## Proteins co-purifying with MCL1 from human U2OS cells treated with control siRNA

MCL1 was immunoprecipitated with a specific antibody from human U2OS osteosarcoma cells transfected with a non-targeting control siRNA, and compared with a control IgG pull-down. MCL1 is an anti-apoptotic member of the BCL-2 family that holds pro-apoptotic proteins such as BAK and BIM in check. It has a short half-life and is ubiquitinated by the HECT E3 ligase HUWE1, also called MULE.

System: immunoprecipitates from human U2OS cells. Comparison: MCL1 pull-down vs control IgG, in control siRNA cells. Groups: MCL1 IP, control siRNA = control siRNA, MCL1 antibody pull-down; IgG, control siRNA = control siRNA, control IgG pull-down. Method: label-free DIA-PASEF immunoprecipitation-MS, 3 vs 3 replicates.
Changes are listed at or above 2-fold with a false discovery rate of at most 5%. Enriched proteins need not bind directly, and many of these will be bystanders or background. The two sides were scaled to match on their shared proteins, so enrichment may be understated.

Of 808 proteins compared, 183 were enriched.

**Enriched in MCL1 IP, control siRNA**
Gene	Protein id	Description	Fold change	q
LMNB1	P20700	Lamin-B1	420x	5e-07
GOLGA3	Q08378	Golgin subfamily A member 3	280x	2e-07
DPYSL2	Q16555	Dihydropyrimidinase-related protein 2	85x	5e-07
CCDC9B	Q6ZUT6	Coiled-coil domain-containing protein 9B	59x	3e-06
LMNB2	Q03252	Lamin-B2	39x	4e-06
CASC3	O15234	Protein CASC3	20x	2e-06
HDAC2	Q92769	Histone deacetylase 2	20x	8e-06
UPF2	Q9HAU5	Regulator of nonsense transcripts 2	20x	3e-06
EIF4A3	P38919	Eukaryotic initiation factor 4A-III	17x	3e-06
RBM8A	Q9Y5S9	RNA-binding protein 8A	17x	1e-05
HDAC1	Q13547	Histone deacetylase 1	16x	3e-06
THOC6	Q86W42	THO complex subunit 6	15x	8e-06
CCDC9	Q9Y3X0	Coiled-coil domain-containing protein 9	15x	1e-05
MAGOH/MAGOHB	P61326	Protein mago nashi homolog	15x	5e-06
THOC2	Q8NI27	THO complex subunit 2	14x	5e-06
LMNA	P02545	Prelamin-A/C	14x	9e-06
PGAM5	Q96HS1	Serine/threonine-protein phosphatase PGAM5, mitochondrial	14x	4e-06
CSDE1	O75534	Cold shock domain-containing protein E1	13x	3e-06
THOC7	Q6I9Y2	THO complex subunit 7	13x	4e-06
ERH	P84090	Enhancer of rudimentary homolog	12x	1e-05
THOC3	Q96J01	THO complex subunit 3	11x	6e-06
BCLAF1	Q9NYF8	Bcl-2-associated transcription factor 1	10x	4e-05
THRAP3	Q9Y2W1	Thyroid hormone receptor-associated protein 3	9.1x	3e-05
STRAP	Q9Y3F4	Serine-threonine kinase receptor-associated protein	8.8x	1e-05
THOC1	Q96FV9	THO complex subunit 1	8.3x	3e-05
KIF1C	O43896	Kinesin-like protein KIF1C	7.2x	0.0001
PNN	Q9H307	Pinin	6.2x	4e-05
SAP18	O00422	Histone deacetylase complex subunit SAP18	6.1x	0.001
ACIN1	Q9UKV3	Apoptotic chromatin condensation inducer in the nucleus	6x	0.0004
SRSF10	O75494	Serine/arginine-rich splicing factor 10	5.8x	0.001
CTBP2	P56545	C-terminal-binding protein 2	5.7x	0.0003
HSPD1	P10809	60 kDa heat shock protein, mitochondrial	5.7x	2e-05
ATXN2	Q99700	Ataxin-2	5x	5e-05
DNAJC13	O75165	DnaJ homolog subfamily C member 13	4.8x	4e-05
HSPA1A/HSPA1B	P0DMV8	Heat shock 70 kDa protein 1A	4.6x	3e-05
SRRM2	Q9UQ35	Serine/arginine repetitive matrix protein 2	4.5x	0.0004
KIF1B	O60333	Kinesin-like protein KIF1B	4.3x	0.0007
MCRIP1	C9JLW8	Mapk-regulated corepressor-interacting protein 1	4.1x	0.0001
PRPF8	Q6P2Q9	Pre-mRNA-processing-splicing factor 8	4.1x	0.0007
ITM2B	Q9Y287	Integral membrane protein 2B	4.1x	0.01
CDC40	O60508	Pre-mRNA-processing factor 17	4.1x	0.0008
TRA2B	P62995	Transformer-2 protein homolog beta	4x	0.002
SNX9	Q9Y5X1	Sorting nexin-9	4x	0.0006
HSPA5	P11021	Endoplasmic reticulum chaperone BiP	3.8x	9e-05
AP2S1	P53680	AP-2 complex subunit sigma	3.8x	5e-05
PRMT1	Q99873	Protein arginine N-methyltransferase 1	3.7x	0.0005
SNRPB/SNRPN	P14678	Small nuclear ribonucleoprotein-associated proteins B and B'	3.6x	0.01
HSPA8	P11142	Heat shock cognate 71 kDa protein	3.6x	7e-05
PFN2	P35080	Profilin-2	3.6x	0.002
TFRC	P02786	Transferrin receptor protein 1	3.6x	0.002
TCOF1	Q13428	Treacle protein	3.4x	0.0005
PAIP1	Q9H074	Polyadenylate-binding protein-interacting protein 1	3.4x	0.0008
SNRNP200	O75643	U5 small nuclear ribonucleoprotein 200 kDa helicase	3.3x	0.001
TRA2A	Q13595	Transformer-2 protein homolog alpha	3.3x	0.01
AP2B1	P63010	AP-2 complex subunit beta	3.2x	8e-05
SNRPD1	P62314	Small nuclear ribonucleoprotein Sm D1	3.1x	0.01
STUB1	Q9UNE7	E3 ubiquitin-protein ligase CHIP	3.1x	0.002
ISY1	Q9ULR0	Pre-mRNA-splicing factor ISY1 homolog	3.1x	0.02
POLR2A	P24928	DNA-directed RNA polymerase II subunit RPB1	3.1x	0.001
CRNKL1	Q9BZJ0	Crooked neck-like protein 1	3x	0.01
SF3B1	O75533	Splicing factor 3B subunit 1	3x	0.006
SNRNP40	Q96DI7	U5 small nuclear ribonucleoprotein 40 kDa protein	3x	0.005
SF3B3	Q15393	Splicing factor 3B subunit 3	2.9x	0.004
SF3B6	Q9Y3B4	Splicing factor 3B subunit 6	2.9x	0.005
HNRNPC	P07910	Heterogeneous nuclear ribonucleoproteins C1/C2	2.9x	0.04
CDK9	P50750	Cyclin-dependent kinase 9	2.9x	0.001
EFTUD2	Q15029	116 kDa U5 small nuclear ribonucleoprotein component	2.8x	0.0006
NECAP1	Q8NC96	Adaptin ear-binding coat-associated protein 1	2.8x	0.002
SF3B2	Q13435	Splicing factor 3B subunit 2	2.8x	0.008
PABPC1	P11940	Polyadenylate-binding protein 1	2.8x	0.0002
UBB/UBC/RPS27A/…	P0CG47	Polyubiquitin-B	2.8x	0.0003
AP2A1	O95782	AP-2 complex subunit alpha-1	2.8x	0.0002
DDX6	P26196	Probable ATP-dependent RNA helicase DDX6	2.7x	0.0003
NCBP2	P52298	Nuclear cap-binding protein subunit 2	2.7x	0.001
SF3B5	Q9BWJ5	Splicing factor 3B subunit 5	2.7x	0.006
AP2M1	Q96CW1	AP-2 complex subunit mu	2.7x	0.0003
HSPH1	Q92598	Heat shock protein 105 kDa	2.7x	0.0006
PRPF19	Q9UMS4	Pre-mRNA-processing factor 19	2.6x	0.0003
SNRPE	P62304	Small nuclear ribonucleoprotein E	2.5x	0.02
NCBP1	Q09161	Nuclear cap-binding protein subunit 1	2.5x	0.007
C1QBP	Q07021	Complement component 1 Q subcomponent-binding protein, mitochondrial	2.5x	0.02
IK	Q13123	Protein Red	2.4x	0.006
WDR26	Q9H7D7	WD repeat-containing protein 26	2.4x	0.03
HSPA9	P38646	Stress-70 protein, mitochondrial	2.4x	0.0006
SRSF7	Q16629	Serine/arginine-rich splicing factor 7	2.4x	0.02
PABPC4	Q13310	Polyadenylate-binding protein 4	2.4x	0.0006
DYNLL2	Q96FJ2	Dynein light chain 2, cytoplasmic	2.3x	0.003
SREK1IP1	Q8N9Q2	Protein SREK1IP1	2.3x	0.04
SNRPF	P62306	Small nuclear ribonucleoprotein F	2.3x	0.01
FXR1	P51114	RNA-binding protein FXR1	2.3x	0.001
RBM17	Q96I25	Splicing factor 45	2.2x	0.009
MAPK1	P28482	Mitogen-activated protein kinase 1	2.2x	0.002
SKP1	P63208	S-phase kinase-associated protein 1	2.2x	0.002
REPS1	Q96D71	RalBP1-associated Eps domain-containing protein 1	2.2x	0.007
CPSF1	Q10570	Cleavage and polyadenylation specificity factor subunit 1	2.1x	0.01
SF3A2	Q15428	Splicing factor 3A subunit 2	2.1x	0.01
POLR2E	P19388	DNA-directed RNA polymerases I, II, and III subunit RPABC1	2.1x	0.02
SNRPA1	P09661	U2 small nuclear ribonucleoprotein A'	2.1x	0.003
DHX15	O43143	ATP-dependent RNA helicase DHX15	2.1x	0.01
FMR1	Q06787	Fragile X messenger ribonucleoprotein 1	2.1x	0.003
DHRS2	Q13268	Dehydrogenase/reductase SDR family member 2, mitochondrial	2x	0.007
SMU1	Q2TAY7	WD40 repeat-containing protein SMU1	2x	0.02
SF3A3	Q12874	Splicing factor 3A subunit 3	2x	0.04
SLC25A6	P12236	ADP/ATP translocase 3	2x	0.02
TUBA4B	Q9H853	Tubulin-like protein alpha-4B	2x	0.04
KHDRBS1	Q07666	KH domain-containing, RNA-binding, signal transduction-associated protein 1	2x	0.008

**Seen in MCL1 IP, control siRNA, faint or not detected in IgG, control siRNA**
Gene	Accession	Protein	Replicates detected
IRF2BPL	Q9H1B7	Probable E3 ubiquitin-protein ligase IRF2BPL	3/3
IRF2BP2	Q7Z5L9	Interferon regulatory factor 2-binding protein 2	3/3
MCL1	Q07820	Induced myeloid leukemia cell differentiation protein Mcl-1	3/3
DNM1	Q05193	Dynamin-1	3/3
IRF2BP1	Q8IU81	Interferon regulatory factor 2-binding protein 1	3/3
MYO1E	Q12965	Unconventional myosin-Ie	3/3
GJA1	P17302	Gap junction alpha-1 protein	3/3
CRMP1	Q14194	Dihydropyrimidinase-related protein 1	3/3
DPYSL3	Q14195	Dihydropyrimidinase-related protein 3	3/3
NCAPD2	Q15021	Condensin complex subunit 1	3/3
BAK1	Q16611	Bcl-2 homologous antagonist/killer	3/3
BCL2L11	O43521	Bcl-2-like protein 11	3/3
GSE1	Q14687	Genetic suppressor element 1	3/3
SHROOM3	Q8TF72	Protein Shroom3	3/3
RCOR1	Q9UKL0	REST corepressor 1	3/3
ROCK2	O75116	Rho-associated protein kinase 2	3/3
NCAPH	Q15003	Condensin complex subunit 2	3/3
TNS2	Q63HR2	Tensin-2	3/3
PMAIP1	Q13794	Phorbol-12-myristate-13-acetate-induced protein 1	3/3
RCOR3	Q9P2K3	REST corepressor 3	3/3
SMC4	Q9NTJ3	Structural maintenance of chromosomes protein 4	3/3
CARD10	Q9BWT7	Caspase recruitment domain-containing protein 10	3/3
BTBD2	Q9BX70	BTB/POZ domain-containing protein 2	3/3
CIZ1	Q9ULV3	Cip1-interacting zinc finger protein	3/3
PRR12	Q9ULL5	Proline-rich protein 12	3/3
TXLNG	Q9NUQ3	Gamma-taxilin	3/3
BMF	Q96LC9	Bcl-2-modifying factor	3/3
SMC2	O95347	Structural maintenance of chromosomes protein 2	3/3
OSBPL9	Q96SU4	Oxysterol-binding protein-related protein 9	3/3
ZBTB1	Q9Y2K1	Zinc finger and BTB domain-containing protein 1	3/3
DPYSL4	O14531	Dihydropyrimidinase-related protein 4	3/3
SNX18	Q96RF0	Sorting nexin-18	3/3
BCL2L1	Q07817	Bcl-2-like protein 1	3/3
INPPL1	O15357	Phosphatidylinositol 3,4,5-trisphosphate 5-phosphatase 2	3/3
SCOC	Q9UIL1	Short coiled-coil protein	3/3
FYTTD1	Q96QD9	UAP56-interacting factor	3/3
CIAO1	O76071	Probable cytosolic iron-sulfur protein assembly protein CIAO1	3/3
MLLT1	Q03111	Protein ENL	3/3
IQCJ-SCHIP1/SCHIP1	B3KU38	IQCJ-SCHIP1 readthrough transcript protein	3/3
AFF4	Q9UHB7	AF4/FMR2 family member 4	3/3
C2CD4C	Q8TF44	C2 calcium-dependent domain-containing protein 4C	3/3
KIF21B	O75037	Kinesin-like protein KIF21B	3/3
PTPRF	P10586	Receptor-type tyrosine-protein phosphatase F	3/3
GRB2	P62993	Growth factor receptor-bound protein 2	3/3
CCDC106	Q9BWC9	Coiled-coil domain-containing protein 106	3/3
HMG20B	Q9P0W2	SWI/SNF-related matrix-associated actin-dependent regulator of chromatin subfamily E member 1-related	3/3
BTBD1	Q9H0C5	BTB/POZ domain-containing protein 1	3/3
USP6NL	Q92738	USP6 N-terminal-like protein	3/3
CNOT7	Q9UIV1	CCR4-NOT transcription complex subunit 7	3/3
CNOT1	A5YKK6	CCR4-NOT transcription complex subunit 1	3/3
PLXNB2	O15031	Plexin-B2	3/3
NCAPG	Q9BPX3	Condensin complex subunit 3	3/3
CNOT9	Q92600	CCR4-NOT transcription complex subunit 9	3/3
SYT11	Q9BT88	Synaptotagmin-11	3/3
WBP1L	Q9NX94	WW domain binding protein 1-like	3/3
HUWE1	Q7Z6Z7	E3 ubiquitin-protein ligase HUWE1	3/3
AFF1	P51825	AF4/FMR2 family member 1	3/3
SAMD1	Q6SPF0	Sterile alpha motif domain-containing protein 1	3/3
WWP2	O00308	NEDD4-like E3 ubiquitin-protein ligase WWP2	3/3
NOTCH2	Q04721	Neurogenic locus notch homolog protein 2	3/3
AXL	P30530	Tyrosine-protein kinase receptor UFO	3/3
BARGIN/SH3BP1	Q6ZT62	Bargin	3/3
RPGRIP1L	Q68CZ1	Protein fantom	3/3
CNOT3	O75175	CCR4-NOT transcription complex subunit 3	3/3
ALKBH5	Q6P6C2	RNA demethylase ALKBH5	3/3
SNX33	Q8WV41	Sorting nexin-33	3/3
SMG6	Q86US8	Telomerase-binding protein EST1A	3/3
PRMT2	P55345	Protein arginine N-methyltransferase 2	3/3
RPS6KA1	Q15418	Ribosomal protein S6 kinase alpha-1	3/3
ITM2C	Q9NQX7	Integral membrane protein 2C	3/3
MEF2A	Q02078	Myocyte-specific enhancer factor 2A	3/3
NEK4	P51957	Serine/threonine-protein kinase Nek4	3/3
VGLL4	Q14135	Transcription cofactor vestigial-like protein 4	3/3
CRACR2A	Q9BSW2	EF-hand calcium-binding domain-containing protein 4B	3/3
DISC1	Q9NRI5	Disrupted in schizophrenia 1 protein	3/3
BAX	Q07812	Apoptosis regulator BAX	3/3
CNOT2	Q9NZN8	CCR4-NOT transcription complex subunit 2	3/3

The bait and its expected BCL-2 family partners BAK1, BCL2L11 (BIM) and BCL2L1 (BCL-xL) were detected only in the MCL1 pull-downs. Many other enriched proteins are nuclear, including lamins, exon junction complex components (EIF4A3, RBM8A, MAGOH, CASC3), THO complex subunits and HDAC1/2. These may reach the pull-down indirectly or through the antibody and should be confirmed independently before being read as MCL1 partners.